## Drosophila melanogaster Doctor no, isoform B (drn)

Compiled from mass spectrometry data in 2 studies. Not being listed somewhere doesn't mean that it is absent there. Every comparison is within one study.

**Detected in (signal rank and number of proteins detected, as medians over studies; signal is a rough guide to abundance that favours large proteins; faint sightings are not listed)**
• larva  no. 3100 of 5000 (1 study)
• prepupa  no. 4400 of 6900 (1 study)

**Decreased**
• P. entomophila infection (6 h) vs uninfected [dissected guts of adult male Drosophila melanogaster]: 1.7-fold (n=5)
• P. entomophila infection (16 h) vs uninfected [dissected guts of adult male Drosophila melanogaster]: 2.2-fold (n=5)
• P. entomophila infection (16 h) vs uninfected [dissected guts of adult female Drosophila melanogaster]: 3.1-fold (n=5)